# CDC40, Cell division cycle 40, Gallus gallus [F1NQ45]

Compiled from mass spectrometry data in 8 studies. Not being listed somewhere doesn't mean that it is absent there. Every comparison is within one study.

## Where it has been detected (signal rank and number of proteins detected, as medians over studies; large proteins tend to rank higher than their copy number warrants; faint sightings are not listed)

bursa of Fabricius (Gallus gallus with Reticuloendotheliosis virus)  #650 of 5600 (1 study)
chondrogenic micromass culture  #2200 of 5900 (1 study)
DT40 cells  #2200 of 5100 (2 studies, 2100 to 2300)
midbrain  #2500 of 5800 (1 study)
brain  #2700 of 6300 (1 study)
liver  #3500 of 5300 (1 study)

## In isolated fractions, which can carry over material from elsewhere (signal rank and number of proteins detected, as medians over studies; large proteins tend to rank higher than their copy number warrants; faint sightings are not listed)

DT40 cells, chromatin  #510 of 4200 (1 study)

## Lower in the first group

day 15 vs day 1 of chondrogenic culture — chondrogenic micromass cultures from chicken embryonic limb bud chondroprogenitor cells — 2× (n=3)

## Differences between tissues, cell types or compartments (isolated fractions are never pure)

migrasomes (collagen) vs cell body — Gallus gallus embryo cells — 1.6× lower (n=3)
migrasomes (trypsin) vs cell body — Gallus gallus embryo cells — 1.6× lower (n=2)